Equus caballus Carboxylic ester hydrolase (LOC100050992)

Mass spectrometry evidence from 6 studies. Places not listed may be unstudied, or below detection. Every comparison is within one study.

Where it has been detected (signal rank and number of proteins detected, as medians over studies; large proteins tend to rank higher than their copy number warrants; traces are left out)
- blood plasma	rank 14 of 130 (1 study)
- peritoneal fluid	rank 13 of 100 (1 study)
- seminal plasma	rank 63 of 550 (1 study)
- common digital extensor tendon	rank 270 of 3800 (1 study)
- deep digital flexor tendon	rank 420 of 3900 (1 study)
- superficial digital flexor tendon	rank 520 of 4600 (1 study)
- right atrium	rank 550 of 3000 (1 study)
- left atrium	rank 570 of 3100 (1 study)
- dental pulp	rank 360 of 880 (1 study)
- left ventricle	rank 740 of 2700 (1 study)

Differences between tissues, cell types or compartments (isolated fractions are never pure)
- Equus caballus | superficial digital flexor tendon vs common digital extensor tendon | 2.2× lower (n=19)